## Dmxl1 DmX-like protein 1, Mus musculus

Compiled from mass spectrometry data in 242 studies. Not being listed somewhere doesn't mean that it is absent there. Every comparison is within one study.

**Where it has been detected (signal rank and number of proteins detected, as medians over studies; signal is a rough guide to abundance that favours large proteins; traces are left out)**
N9 microglia; rank 1100 of 6300 (1 study)
MH22a cells; rank 1200 of 6300 (1 study)
cortical astrocytes; rank 1200 of 6500 (1 study)
cortical GFP-negative cells; rank 1000 of 3900 (2 studies, 650 to 1400)
glomeruli; rank 1800 of 9700 (1 study)
thymus; rank 1700 of 8000 (1 study)
B cells; rank 1600 of 6800 (2 studies, 540 to 2800)
NSC-34 cells; rank 1600 of 6300 (1 study)
thalamus; rank 1900 of 8800 (1 study)
C2C12 myotubes; rank 1300 of 3600 (1 study)
lung tumor; rank 1600 of 5500 (1 study)
Th17 cells; rank 1800 of 6000 (1 study)
brown adipose tissue; rank 1600 of 4700 (3 studies, 1000 to 3800)
ML-1 cells; rank 2100 of 7000 (1 study)
C2C12 cells; rank 2200 of 7200 (1 study)
osteoclasts; rank 1500 of 3400 (1 study)
kidney; rank 2000 of 5800 (18 studies, middle half 1600 to 2700)
naive CD4+ T cells; rank 1800 of 4500 (1 study)
pancreas; rank 2000 of 5300 (2 studies, 1000 to 2900)
B16-F10 cells; rank 2400 of 7400 (1 study)
primary neurons; rank 2700 of 9200 (1 study)
brain; rank 2200 of 6000 (25 studies, middle half 1700 to 2800)
Hepa 1-6 cells; rank 2500 of 7800 (1 study)
activated B cells; rank 2600 of 7800 (2 studies, 1500 to 3600)
lung fibroblasts; rank 2400 of 7100 (1 study)
forebrain; rank 2500 of 7600 (1 study)
bone marrow-derived macrophages; rank 2300 of 6200 (6 studies, 1200 to 4000)
prefrontal cortex; rank 2400 of 6200 (3 studies, 1500 to 2500)
RAW264.7 cells (Mus musculus with Streptococcus suis); rank 1600 of 2800 (1 study)
preosteoclasts; rank 2300 of 5600 (1 study)
pancreatic islets; rank 2600 of 7200 (4 studies, 1700 to 4100)
pelvis; rank 2400 of 6100 (1 study)
femur; rank 2400 of 6200 (1 study)
reticulocytes; rank 1400 of 2000 (1 study)
podocytes; rank 2700 of 7400 (1 study)
spleen B cells; rank 2500 of 5900 (2 studies, 2100 to 2800)
liver sinusoidal endothelial cells; rank 2600 of 6500 (1 study)
lung adenocarcinoma cells; rank 2400 of 5500 (1 study)
striatum; rank 2500 of 5800 (6 studies, 1000 to 3400)
heart left ventricle; rank 2400 of 5100 (2 studies, 1900 to 2900)
bone marrow; rank 3000 of 7600 (2 studies, 2600 to 3500)
blood myeloid cells; rank 2700 of 6000 (1 study)
spermatocytes; rank 2900 of 7000 (1 study)
immortalized bone marrow-derived macrophages; rank 2400 of 4800 (2 studies, 2400 to 2500)
Hoxb8-derived macrophages; rank 2300 of 4300 (1 study)
cerebral cortex; rank 2900 of 6600 (9 studies, middle half 1900 to 4100)
BV-2 cells; rank 3000 of 7100 (2 studies, 2100 to 4000)
activated CD4+ T cells; rank 2400 of 4400 (1 study)
dentate gyrus granule cell layer; rank 2300 of 3700 (1 study)
visceral adipose tissue; rank 3500 of 8700 (1 study)
subcutaneous adipose tissue; rank 3500 of 8700 (1 study)
quadriceps muscle; rank 2400 of 4000 (1 study)
thoracic aorta; rank 3400 of 7900 (1 study)
fetal liver HSPCs; rank 2300 of 3800 (1 study)
kidney tubules; rank 3000 of 6100 (2 studies, 1900 to 4000)
cortical neurons (Mus musculus with West Nile virus); rank 2700 of 4800 (1 study)
hippocampus; rank 2700 of 5000 (22 studies, middle half 2200 to 3500)
hippocampal CA pyramidal cell layer; rank 2400 of 3800 (1 study)
nucleus accumbens; rank 2800 of 5400 (1 study)
peritoneal mast cells; rank 2700 of 4700 (1 study)
corpus callosum; rank 2800 of 5100 (2 studies, 2400 to 3300)
liver; rank 3300 of 6900 (16 studies, middle half 2800 to 4500)
Th2 cells; rank 3400 of 7200 (1 study)
cortical neurons; rank 3100 of 6000 (5 studies, 1800 to 4400)
embryo; rank 3100 of 5700 (1 study)
CD4+ T cells; rank 3400 of 7100 (2 studies, 2900 to 4000)
hypothalamus; rank 3400 of 6700 (4 studies, 2900 to 4400)
colon epithelial cells; rank 3600 of 7300 (2 studies, 2600 to 4600)
paw skin; rank 3500 of 6900 (2 studies, 2300 to 4700)
testis; rank 3600 of 7200 (5 studies, 680 to 5100)
diaphragm; rank 3300 of 6100 (1 study)
retina; rank 3400 of 6500 (4 studies, 2100 to 5100)
somites; rank 3700 of 7500 (1 study)
forearm bone; rank 3400 of 6400 (1 study)
glomerulus; rank 3300 of 6100 (3 studies, 720 to 5800)
spinal cord neural stem cells; rank 3100 of 5400 (1 study)
MIN6 cells; rank 3900 of 8300 (1 study)
lung; rank 3400 of 6500 (12 studies, middle half 3000 to 4000)
IMG microglial cells; rank 3800 of 7700 (2 studies, 3600 to 4000)
kidney glomerulus; rank 4100 of 8800 (1 study)
MutuDC cells; rank 3500 of 6400 (1 study)
embryonic stem cells; rank 3600 of 6600 (8 studies, middle half 3000 to 4000)
NIH-3T3 cells; rank 3400 of 5700 (1 study)
cerebellum; rank 3600 of 6600 (5 studies, 2400 to 4300)
brain endothelial cells; rank 3800 of 7200 (1 study)
heart; rank 3200 of 4900 (4 studies, 1200 to 4100)
round spermatids; rank 3500 of 6100 (2 studies)
dentate gyrus; rank 3100 of 4700 (1 study)
CD8+ T cells; rank 4000 of 7700 (3 studies, 3600 to 4300)
cultured hippocampal neurons; rank 3000 of 4400 (1 study)
pericytes; rank 3200 of 5000 (1 study)
spleen; rank 4000 of 7500 (9 studies, middle half 3300 to 4700)
anterior presomitic mesoderm; rank 4000 of 7500 (1 study)
gonadal white adipocytes; rank 4100 of 7600 (1 study)
iKras PDAC cells; rank 3400 of 5100 (1 study)
midbrain; rank 3400 of 5100 (1 study)
spinal cord macrophages; rank 4500 of 8400 (1 study)
posterior presomitic mesoderm; rank 4200 of 7400 (1 study)
hippocampal neurons; rank 4400 of 8000 (1 study)
embryo head; rank 4300 of 7400 (1 study)
blood progenitor cells; rank 4600 of 8300 (1 study)
head; rank 3800 of 5800 (1 study)
tenocytes; rank 4000 of 6200 (1 study)
large intestine; rank 4400 of 7300 (1 study)
fibroblasts; rank 4600 of 7900 (1 study)
intestine; rank 4600 of 7800 (2 studies, 3800 to 5400)
T cells; rank 4200 of 6500 (2 studies, 4000 to 4400)
microglia; rank 4500 of 7400 (3 studies, 4100 to 4700)
embryonic fibroblasts; rank 4400 of 6900 (7 studies, 2700 to 5800)
stomach; rank 4600 of 7700 (3 studies, 4000 to 4700)
colon epithelium (Mus musculus with Citrobacter rodentium); rank 4200 of 6300 (1 study)
subcutaneous white adipose tissue; rank 4200 of 6100 (1 study)
spermatogonia; rank 4600 of 7300 (1 study)
lymph node T cells; rank 4600 of 7000 (1 study)
gonadal adipose tissue; rank 4400 of 6400 (1 study)
hepatoma cells; rank 5200 of 8600 (1 study)
spinal cord stem cell cultures; rank 5400 of 7700 (1 study)

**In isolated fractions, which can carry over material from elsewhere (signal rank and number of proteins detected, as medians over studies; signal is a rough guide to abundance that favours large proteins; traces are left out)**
MH-S cells, extracellular vesicles; rank 590 of 4300 (1 study)
cerebral cortex, synaptoneurosomes; rank 880 of 8600 (1 study)
striatum, synaptosomes; rank 1300 of 7800 (1 study)
hippocampus, cytosol; rank 1900 of 7800 (1 study)
cerebral cortex, synaptosomes; rank 2000 of 8100 (1 study)
hippocampus, synaptosomes; rank 2100 of 8100 (1 study)
C2C12 cells, cytoplasm; rank 2000 of 6900 (1 study)

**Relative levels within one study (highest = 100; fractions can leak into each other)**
kidney 100, brain 81, liver 48
BV-2 cells 100, cultured microglia 27, microglia 10
kidney 100, brain 83, liver 52
dorsal spinal cord 100, paw skin 58, dorsal root ganglion 12, sciatic nerve 9

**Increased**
TLR9 ligand added vs none, in wild-type B cells stimulated with anti-IgM and anti-CD40 — splenic CD23+ B cells from mice, purified and stimulated in vitro — 1.7x (n=4)
TLR9 ligand added vs none, in Rock1 knockout B cells stimulated with anti-IgM and anti-CD40 — splenic CD23+ B cells from mice, purified and stimulated in vitro — 1.5x (n=4)
Compound 27 Elovl1 inhibitor (7 days) vs vehicle — membrane fraction of bone marrow cells from INR leukemic mice co-cultured with bone marrow endothelial cells — 1.9x (n=3)
4 weeks vs 1 week of age — brain of C57BL/6J mice — 1.9x (n=9)
DSS colitis day 80 vs healthy — decellularized extracellular matrix of colon from mice — 4x (n=5)
C. rodentium-attached vs non-attached cells, wild-type infection at 6 dpi — EpCAM+ colonic epithelial cells sorted from distal colon of C57BL/6 mice — 1.3x (n=3)
4 weeks vs 1 week of age — kidney of C57BL/6J mice — 1.6x (n=10)
ethanol vs untreated, in wild-type cells — mouse kidney medullary (KM) cells — quantified only in WT EtOH (n=3)
Maea conditional knockout (Vav1-Cre) vs wild type — sorted blood reticulocytes of mice — 1.4x (n=2)

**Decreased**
LPS and IL-4 (24 h) vs naive — CD19+ B cells sorted from lymph nodes of adult C57BL/6 mice — 1.5x (n=3)
anti-CD40 (40 h) vs naive — B cells purified from lymph nodes of adult C57BL/6 mice — 1.6x (n=3)

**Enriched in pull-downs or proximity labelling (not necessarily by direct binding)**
Nb381-DBF (GRID2-targeted) vs MBF-COOH photosensitizer — biotin-labeled proteins enriched from mouse cerebellum after in vivo photo-proximity labeling with labeling reagent 2 — quantified only in Nb381-DBF (n=2)

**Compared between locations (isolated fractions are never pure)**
GFP-positive interneurons vs GFP-negative cells, both from sham mice — Mus musculus — 3.1x higher (n=6)
GFP-positive interneurons vs GFP-negative cells, both sham — Mus musculus — 2.4x lower (n=6)
dorsal spinal cord vs dorsal root ganglia — Mus musculus — 8.4x higher (n=6)
kidney vs liver, ZT4 — Mus musculus nuclear extract — 2.2x higher (n=3)
kidney vs liver, ZT7 — Mus musculus nuclear extract — 2.3x higher (n=3)
kidney vs liver, ZT10 — Mus musculus nuclear extract — 4.3x higher (n=3)
liver vs brain — Mus musculus — 1.7x lower (n=2)
liver vs brain — Mus musculus — 1.6x lower (n=2)

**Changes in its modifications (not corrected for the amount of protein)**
S1255 phosphorylation (Q6PNC0): dexamethasone vs untreated, both unstimulated — mouse 3T3-L1 adipocytes differentiated in culture — 4.3x lower (n=4)
S1283+S1286 phosphorylation (Q6PNC0): TrkC D240A;D242A knock-in vs wild type — hippocampus of 4-week-old mice — 1.5x higher (n=4)
S2372 phosphorylation (Q6PNC0): high KCl (56 mM, 5 min) vs low KCl (5.6 mM, 5 min) — cultured hippocampal neurons from mouse embryos (DIV21) — 2.6x higher (n=4)
S572 phosphorylation (Q6PNC0): BCNU and auranofin (2 h) vs untreated, both stimulated with insulin — 3T3-L1 adipocytes differentiated in culture from fibroblasts — 2.1x higher (n=4)
S572 phosphorylation (Q6PNC0): EPO vs untreated, wild-type JAK2 — mouse Ba/F3 pro-B cells expressing JAK2 — 2.7x higher (n=4)
S572 phosphorylation (Q6PNC0): ruxolitinib and EPO vs EPO alone, wild-type JAK2 — mouse Ba/F3 pro-B cells expressing JAK2 — quantified only in WT EPO (n=4)
S916 phosphorylation (Q6PNC0): TrkC D240A;D242A knock-in vs wild type — cortex of 4-6 week-old mice — 1.5x lower (n=4)
S922 phosphorylation (Q6PNC0): insulin (100 nM, 10 min) vs no insulin, in control cells — mouse 3T3-L1 adipocytes differentiated in culture — quantified only in control insulin (n=6)
S922 phosphorylation (Q6PNC0): insulin (100 nM, 10 min) vs no insulin, in MPQ-treated cells — mouse 3T3-L1 adipocytes differentiated in culture — quantified only in MPQ insulin (n=4)
S922 phosphorylation (Q6PNC0): dexamethasone vs untreated, both insulin-stimulated — mouse 3T3-L1 adipocytes differentiated in culture — 1.8x lower (n=4)
S922 phosphorylation (Q6PNC0): TNF vs untreated, both insulin-stimulated — mouse 3T3-L1 adipocytes differentiated in culture — 3.5x lower (n=4)
S922 phosphorylation (Q6PNC0): antimycin A vs untreated, both insulin-stimulated — mouse 3T3-L1 adipocytes differentiated in culture — 2.2x lower (n=4)
S922 phosphorylation (Q6PNC0): 4OHT induction of cRAF-ErT2 (2 h) vs non-induced, both with DMSO — Erk1-knockout, Erk2-null mouse embryonic stem cells expressing analogue-sensitive Erk2 Q103A and inducible cRAF-ErT2 — 4.2x higher (n=3)
S922 phosphorylation (Q6PNC0): 1-NM-PP1 vs DMSO pretreatment, both with 4OHT induction — Erk1-knockout, Erk2-null mouse embryonic stem cells expressing analogue-sensitive Erk2 Q103A and inducible cRAF-ErT2 — 3.5x lower (n=3)
T1256 phosphorylation (Q6PNC0): chronic insulin vs untreated, both insulin-stimulated — mouse 3T3-L1 adipocytes differentiated in culture — 7.1x lower (n=4)
Y1252 phosphorylation (Q6PNC0): chronic insulin vs untreated, both insulin-stimulated — mouse 3T3-L1 adipocytes differentiated in culture — 15x lower (n=4)
Y1252 phosphorylation (Q6PNC0): dexamethasone vs untreated, both insulin-stimulated — mouse 3T3-L1 adipocytes differentiated in culture — 11x lower (n=4)